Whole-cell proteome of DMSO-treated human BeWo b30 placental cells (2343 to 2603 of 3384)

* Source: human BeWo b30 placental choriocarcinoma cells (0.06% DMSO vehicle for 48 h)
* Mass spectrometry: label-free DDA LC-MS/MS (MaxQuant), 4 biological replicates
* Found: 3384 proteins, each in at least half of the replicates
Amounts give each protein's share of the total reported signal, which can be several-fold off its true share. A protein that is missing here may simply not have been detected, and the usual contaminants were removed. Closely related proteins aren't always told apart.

Rank	Gene	Description	Abundance (ppm)	Seen in
2343	ADNP	Activity-dependent neuroprotector homeobox protein	15	4/4
2344	REPS1	RalBP1-associated Eps domain-containing protein 1	15	4/4
2345	POLE3	DNA polymerase epsilon subunit 3	15	4/4
2346	MIS12	Protein MIS12 homolog	15	4/4
2347	ACYP1	Acylphosphatase-1	15	4/4
2348	FBL	rRNA 2'-O-methyltransferase fibrillarin	15	4/4
2349	DHX15	ATP-dependent RNA helicase DHX15	15	4/4
2350	CCDC51	Mitochondrial potassium channel	15	4/4
2351	NVL	Nuclear valosin-containing protein-like	15	4/4
2352	RAB21	Ras-related protein Rab-21	15	4/4
2353	MZT2A	Mitotic-spindle organizing protein 2A	15	4/4
2354	GTF2E2	Transcription initiation factor IIE subunit beta	15	3/4
2355	MACROD1	ADP-ribose glycohydrolase MACROD1	15	4/4
2356	ANAPC16	Anaphase-promoting complex subunit 16	15	4/4
2357	CENPQ	Centromere protein Q	15	4/4
2358	TOMM22	Mitochondrial import receptor subunit TOM22 homolog	15	4/4
2359	H1-2	Histone H1.2	15	2/4
2360	MED22	Mediator of RNA polymerase II transcription subunit 22	15	4/4
2361	ATP5IF1	ATPase inhibitor, mitochondrial	15	4/4
2362	SHROOM2	Protein Shroom2	15	4/4
2363	PPP4R3A	Serine/threonine-protein phosphatase 4 regulatory subunit 3A	15	4/4
2364	SDC4	Syndecan-4	15	4/4
2365	PCNT	Pericentrin	15	3/4
2366	STK4	Serine/threonine-protein kinase 4	15	4/4
2367	MRPS26	Small ribosomal subunit protein mS26	15	3/4
2368	BRMS1L	Breast cancer metastasis-suppressor 1-like protein	15	4/4
2369	MCTS1	Malignant T-cell-amplified sequence 1	15	4/4
2370	SCG2	Secretogranin-2	15	4/4
2371	AGPS	Alkyldihydroxyacetonephosphate synthase, peroxisomal	15	3/4
2372	NDUFB8	NADH dehydrogenase [ubiquinone] 1 beta subcomplex subunit 8, mitochondrial	15	4/4
2373	IVNS1ABP	Influenza virus NS1A-binding protein	15	4/4
2374	GSN		15	4/4
2375	UBL5	Ubiquitin-like protein 5	15	4/4
2376	PPFIA1	Liprin-alpha-1	15	4/4
2377	SYNRG	Synergin gamma	15	4/4
2378	NOB1	RNA-binding protein NOB1	15	4/4
2379	DNAH2	Dynein axonemal heavy chain 2	15	4/4
2380	ARMT1	Damage-control phosphatase ARMT1	15	4/4
2381	NR2C1	Nuclear receptor subfamily 2 group C member 1	15	3/4
2382	C9orf40	Uncharacterized protein C9orf40	15	4/4
2383	DPP3	Dipeptidyl peptidase 3	15	4/4
2384	TMX3	Protein disulfide-isomerase TMX3	15	3/4
2385	ZCCHC9	Zinc finger CCHC domain-containing protein 9	15	4/4
2386	DCTN3	Dynactin subunit 3	15	4/4
2387	C5orf24	UPF0461 protein C5orf24	14	4/4
2388	AHCYL1	S-adenosylhomocysteine hydrolase-like protein 1	14	4/4
2389	NDUFV1	NADH dehydrogenase [ubiquinone] flavoprotein 1, mitochondrial	14	4/4
2390	MRPL28	Large ribosomal subunit protein bL28m	14	4/4
2391	MCM5	DNA replication licensing factor MCM5	14	4/4
2392	CYB5R2	NADH-cytochrome b5 reductase 2	14	4/4
2393	MIS18A	Protein Mis18-alpha	14	4/4
2394	CHAF1A	Chromatin assembly factor 1 subunit A	14	4/4
2395	STUB1	E3 ubiquitin-protein ligase CHIP	14	4/4
2396	VPS25	Vacuolar protein-sorting-associated protein 25	14	4/4
2397	NUP133	Nuclear pore complex protein Nup133	14	3/4
2398	PUS7	Pseudouridylate synthase 7 homolog	14	4/4
2399	KSR1	Kinase suppressor of Ras 1	14	4/4
2400	PPM1A	Protein phosphatase 1A	14	4/4
2401	NFYC	Nuclear transcription factor Y subunit gamma	14	4/4
2402	ADAM15	Disintegrin and metalloproteinase domain-containing protein 15	14	4/4
2403	PHF2	Lysine-specific demethylase PHF2	14	4/4
2404	EXOSC10	Exosome complex component 10	14	4/4
2405	CEP131	Centrosomal protein of 131 kDa	14	4/4
2406	RPL22L1	Ribosomal protein eL22-like	14	4/4
2407	EIF4EBP1	Eukaryotic translation initiation factor 4E-binding protein 1	14	4/4
2408	ARHGEF1	Rho guanine nucleotide exchange factor 1	14	4/4
2409	UBE2A	Ubiquitin-conjugating enzyme E2 A	14	4/4
2410	RPL36	Large ribosomal subunit protein eL36	14	4/4
2411	HOOK2	Protein Hook homolog 2	14	4/4
2412	WNK1	Serine/threonine-protein kinase WNK1	14	4/4
2413	PLEC	Plectin	14	4/4
2414	PFN2	Profilin-2	14	4/4
2415	NACC1	Nucleus accumbens-associated protein 1	14	4/4
2416	NCOR1	Nuclear receptor corepressor 1	14	4/4
2417	RHOG	Rho-related GTP-binding protein RhoG	14	4/4
2418	SKIC2	Superkiller complex protein 2	14	4/4
2419	TSFM	Elongation factor Ts, mitochondrial	14	4/4
2420	SMARCD2	SWI/SNF-related matrix-associated actin-dependent regulator of chromatin subfamily D member 2	14	4/4
2421	CBLL1	E3 ubiquitin-protein ligase Hakai	14	3/4
2422	MAML1	Mastermind-like protein 1	14	4/4
2423	SMARCA5	SWI/SNF-related matrix-associated actin-dependent regulator of chromatin subfamily A member 5	14	4/4
2424	GGA1	ADP-ribosylation factor-binding protein GGA1	14	4/4
2425	CYC1	Cytochrome c1, heme protein, mitochondrial	14	4/4
2426	NDUFAF3	NADH dehydrogenase [ubiquinone] 1 alpha subcomplex assembly factor 3	14	4/4
2427	EIF3H	Eukaryotic translation initiation factor 3 subunit H	14	4/4
2428	SMAD4	Mothers against decapentaplegic homolog 4	14	4/4
2429	FNBP1	Formin-binding protein 1	14	4/4
2430	LPCAT1	Lysophosphatidylcholine acyltransferase 1	14	4/4
2431	MED26	Mediator of RNA polymerase II transcription subunit 26	14	4/4
2432	DDA1	DET1- and DDB1-associated protein 1	14	4/4
2433	SERPINB1	Leukocyte elastase inhibitor	14	4/4
2434	DLX3	Homeobox protein DLX-3	14	3/4
2435	COPS7A	COP9 signalosome complex subunit 7a	13	4/4
2436	CYRIB	CYFIP-related Rac1 interactor B	13	4/4
2437	LZTFL1	Leucine zipper transcription factor-like protein 1	13	4/4
2438	COPB2	Coatomer subunit beta'	13	4/4
2439	CRTC2	CREB-regulated transcription coactivator 2	13	4/4
2440	HIRIP3	HIRA-interacting protein 3	13	4/4
2441	TSNAX	Translin-associated protein X	13	4/4
2442	RBM7	RNA-binding protein 7	13	4/4
2443	SZRD1	SUZ RNA-binding domain-containing	13	4/4
2444	EPS8	Epidermal growth factor receptor kinase substrate 8	13	4/4
2445	CNOT2	CCR4-NOT transcription complex subunit 2	13	4/4
2446	GGA3	ADP-ribosylation factor-binding protein GGA3	13	4/4
2447	HIKESHI	Protein Hikeshi	13	4/4
2448	FABP7	Fatty acid-binding protein, brain	13	4/4
2449	TUBGCP3	Gamma-tubulin complex component 3	13	4/4
2450	HEXA	Beta-hexosaminidase subunit alpha	13	3/4
2451	CAV1	Caveolin-1	13	4/4
2452	AKAP1	A-kinase anchor protein 1, mitochondrial	13	4/4
2453	POLD3	DNA polymerase delta subunit 3	13	4/4
2454	NDRG3	Protein NDRG3	13	4/4
2455	MAPK14	Mitogen-activated protein kinase 14	13	3/4
2456	ANXA8	Annexin A8	13	2/4
2457	PDE4DIP	Myomegalin	13	4/4
2458	BLOC1S1	Biogenesis of lysosome-related organelles complex 1 subunit 1	13	4/4
2459	SCFD1	Sec1 family domain-containing protein 1	13	4/4
2460	GPX1	Glutathione peroxidase 1	13	4/4
2461	RBIS	Ribosomal biogenesis factor	13	4/4
2462	CERT1	Ceramide transfer protein	13	4/4
2463	DNMT3L	DNA (cytosine-5)-methyltransferase 3-like	13	4/4
2464	MVP	Major vault protein	13	3/4
2465	PAGR1	PAXIP1-associated glutamate-rich protein 1	13	2/4
2466	ATP5PB	ATP synthase peripheral stalk subunit b, mitochondrial	13	4/4
2467	DYNC2H1	Cytoplasmic dynein 2 heavy chain 1	13	4/4
2468	HYDIN	Hydrocephalus-inducing protein homolog	13	3/4
2469	EHMT1	Histone-lysine N-methyltransferase EHMT1	13	4/4
2470	SPIN1	Spindlin-1	13	4/4
2471	CEP170B	Centrosomal protein of 170 kDa protein B	13	4/4
2472	ATRX	Transcriptional regulator ATRX	13	4/4
2473	HAUS1	HAUS augmin-like complex subunit 1	13	3/4
2474	FKBP14	Peptidyl-prolyl cis-trans isomerase FKBP14	13	4/4
2475	TSEN34	tRNA-splicing endonuclease subunit Sen34	13	4/4
2476	LAMA1	Laminin subunit alpha-1	13	4/4
2477	ARHGEF38	Rho guanine nucleotide exchange factor 38	13	3/4
2478	MAP1B	Microtubule-associated protein 1B	13	4/4
2479	WWTR1	WW domain-containing transcription regulator protein 1	13	4/4
2480	RBM5	RNA-binding protein 5	13	4/4
2481	COA3	Cytochrome c oxidase assembly factor 3 homolog, mitochondrial	13	4/4
2482	INIP	SOSS complex subunit C	13	4/4
2483	PLXNB2	Plexin-B2	12	4/4
2484	NOL12	Nucleolar protein 12	12	4/4
2485	POGZ	Pogo transposable element with ZNF domain	12	4/4
2486	LRWD1	Leucine-rich repeat and WD repeat-containing protein 1	12	3/4
2487	AIDA	Axin interactor, dorsalization-associated protein	12	4/4
2488	MAFF	Transcription factor MafF	12	4/4
2489	RPL15	Large ribosomal subunit protein eL15	12	4/4
2490	DNAJC17	DnaJ homolog subfamily C member 17	12	4/4
2491	MED9	Mediator of RNA polymerase II transcription subunit 9	12	4/4
2492	CFAP43	Cilia- and flagella-associated protein 43	12	4/4
2493	MORF4L1	Mortality factor 4-like protein 1	12	4/4
2494	ANKRD17	Ankyrin repeat domain-containing protein 17	12	4/4
2495	COA4	Cytochrome c oxidase assembly factor 4 homolog, mitochondrial	12	3/4
2496	UBXN4	UBX domain-containing protein 4	12	4/4
2497	FSAF1	40S small subunit processome assembly factor 1	12	4/4
2498	TP53BP2	Apoptosis-stimulating of p53 protein 2	12	4/4
2499	OPTN	Optineurin	12	4/4
2500	SURF6	Surfeit locus protein 6	12	4/4
2501	SHC1	SHC-transforming protein 1	12	4/4
2502	TADA3	Transcriptional adapter 3	12	4/4
2503	RABGEF1	Rab5 GDP/GTP exchange factor	12	4/4
2504	NCBP2	Nuclear cap-binding protein subunit 2	12	4/4
2505	ADGRE5	Adhesion G protein-coupled receptor E5	12	4/4
2506	ZNF148	Zinc finger protein 148	12	3/4
2507	NSMCE1	Non-structural maintenance of chromosomes element 1 homolog	12	4/4
2508	SERF2	Small EDRK-rich factor 2	12	4/4
2509	ASCC2	Activating signal cointegrator 1 complex subunit 2	12	4/4
2510	NUP205	Nuclear pore complex protein Nup205	12	4/4
2511	BAIAP2	BAR/IMD domain-containing adapter protein 2	12	4/4
2512	FOS	Protein c-Fos	12	4/4
2513	SARS2	Serine--tRNA ligase, mitochondrial	12	4/4
2514	BEND3	BEN domain-containing protein 3	12	4/4
2515	TFIP11	Tuftelin-interacting protein 11	12	4/4
2516	COQ9	Ubiquinone biosynthesis protein COQ9, mitochondrial	12	4/4
2517	CHD8	Chromodomain-helicase-DNA-binding protein 8	12	4/4
2518	MGA	MAX gene-associated protein	12	4/4
2519	POLR2I	DNA-directed RNA polymerase II subunit RPB9	12	4/4
2520	CIZ1	Cip1-interacting zinc finger protein	12	4/4
2521	PHF23	PHD finger protein 23	12	4/4
2522	ALPG	Alkaline phosphatase, germ cell type	12	4/4
2523	SETD7	Histone-lysine N-methyltransferase SETD7	12	4/4
2524	CUL4B	Cullin-4B	12	3/4
2525	YWHAB	14-3-3 protein beta/alpha	12	3/4
2526	MRPL34	Large ribosomal subunit protein bL34m	12	4/4
2527	AKAP9	A-kinase anchor protein 9	12	3/4
2528	TTC4	Tetratricopeptide repeat protein 4	12	4/4
2529	ACTA1	Actin, alpha skeletal muscle	12	3/4
2530	APMAP	Adipocyte plasma membrane-associated protein	12	4/4
2531	TNS3	Tensin-3	12	4/4
2532	ARF4	ADP-ribosylation factor 4	12	4/4
2533	ATF6	Cyclic AMP-dependent transcription factor ATF-6 alpha	11	4/4
2534	ARHGEF5	Rho guanine nucleotide exchange factor 5	11	4/4
2535	FAM107B	Protein FAM107B	11	4/4
2536	TBCC	Tubulin-specific chaperone C	11	4/4
2537	CIAO1	Probable cytosolic iron-sulfur protein assembly protein CIAO1	11	4/4
2538	KIFC1	Kinesin-like protein KIFC1	11	4/4
2539	EHBP1	EH domain-binding protein 1	11	4/4
2540	CHCHD6	MICOS complex subunit MIC25	11	3/4
2541	OAT	Ornithine aminotransferase, mitochondrial	11	4/4
2542	GALT	Galactose-1-phosphate uridylyltransferase	11	4/4
2543	TMT1A	Thiol S-methyltransferase TMT1A	11	3/4
2544	GEMIN6	Gem-associated protein 6	11	3/4
2545	HSPA13	Heat shock 70 kDa protein 13	11	3/4
2546	FAM114A2	Protein FAM114A2	11	4/4
2547	PRPF8	Pre-mRNA-processing-splicing factor 8	11	4/4
2548	NUP37	Nucleoporin Nup37	11	4/4
2549	SPTY2D1	Protein SPT2 homolog	11	4/4
2550	ARID2	AT-rich interactive domain-containing protein 2	11	4/4
2551	GPATCH11	G patch domain-containing protein 11	11	4/4
2552	PRKRIP1	PRKR-interacting protein 1	11	4/4
2553	PPP2R5D	Serine/threonine-protein phosphatase 2A 56 kDa regulatory subunit delta isoform	11	4/4
2554	CDCA5	Sororin	11	3/4
2555	LGALSL	Galectin-related protein	11	4/4
2556	BCKDHA	2-oxoisovalerate dehydrogenase subunit alpha, mitochondrial	11	4/4
2557	RAPH1	Ras-associated and pleckstrin homology domains-containing protein 1	11	4/4
2558	ACADM	Medium-chain specific acyl-CoA dehydrogenase, mitochondrial	11	4/4
2559	SPARC	SPARC	11	4/4
2560	PALM3	Paralemmin-3	11	4/4
2561	KAT7	Histone acetyltransferase KAT7	11	4/4
2562	GYG1	Glycogenin-1	11	4/4
2563	TAF4	Transcription initiation factor TFIID subunit 4	11	4/4
2564	SCRN2	Secernin-2	11	3/4
2565	RIDA	2-iminobutanoate/2-iminopropanoate deaminase	11	4/4
2566	MAZ	Myc-associated zinc finger protein	11	4/4
2567	HMGN5	High mobility group nucleosome-binding domain-containing protein 5	11	4/4
2568	MAPK8IP3	C-Jun-amino-terminal kinase-interacting protein 3	11	3/4
2569	PRMT5	Protein arginine N-methyltransferase 5	11	3/4
2570	BZW1	eIF5-mimic protein 2	11	3/4
2571	SPAG5	Sperm-associated antigen 5	11	4/4
2572	ISCA1	Iron-sulfur cluster assembly 1 homolog, mitochondrial	11	4/4
2573	TRIO	Triple functional domain protein	11	3/4
2574	TMUB1	Transmembrane and ubiquitin-like domain-containing protein 1	11	4/4
2575	ASAH1	Acid ceramidase	11	4/4
2576	C12orf57	Protein C10	10	4/4
2577	UNC119B	Protein unc-119 homolog B	10	4/4
2578	TRNT1	CCA tRNA nucleotidyltransferase 1, mitochondrial	10	4/4
2579	RBM22	Pre-mRNA-splicing factor RBM22	10	4/4
2580	PRR14L	Protein PRR14L	10	4/4
2581	AXIN1	Axin-1	10	4/4
2582	CLUH	Clustered mitochondria protein homolog	10	4/4
2583	VTI1A	Vesicle transport through interaction with t-SNAREs homolog 1A	10	4/4
2584	PYGO2	Pygopus homolog 2	10	4/4
2585	DNAJC5	DnaJ homolog subfamily C member 5	10	4/4
2586	TARBP2	RISC-loading complex subunit TARBP2	10	4/4
2587	RPL35	Large ribosomal subunit protein uL29	10	4/4
2588	MIER1	Mesoderm induction early response protein 1	10	4/4
2589	NELFB	Negative elongation factor B	10	4/4
2590	APOE	Apolipoprotein E	10	4/4
2591	TASOR2	Protein TASOR 2	10	4/4
2592	CDKN2AIP	CDKN2A-interacting protein	10	4/4
2593	MALSU1	Mitochondrial assembly of ribosomal large subunit protein 1	10	4/4
2594	KMT2D	Histone-lysine N-methyltransferase 2D	10	4/4
2595	GTF2H5	General transcription factor IIH subunit 5	10	4/4
2596	TSC22D2	TSC22 domain family protein 2	10	4/4
2597	QSER1	Glutamine and serine-rich protein 1	10	4/4
2598	GOLGA1	Golgin subfamily A member 1	10	4/4
2599	VPS72	Vacuolar protein sorting-associated protein 72 homolog	10	4/4
2600	TAF7	Transcription initiation factor TFIID subunit 7	10	4/4
2601	FEZ2	Fasciculation and elongation protein zeta-2	10	4/4
2602	HADHA	Trifunctional enzyme subunit alpha, mitochondrial	10	4/4
2603	CAMK2D	Calcium/calmodulin-dependent protein kinase type II subunit delta	10	3/4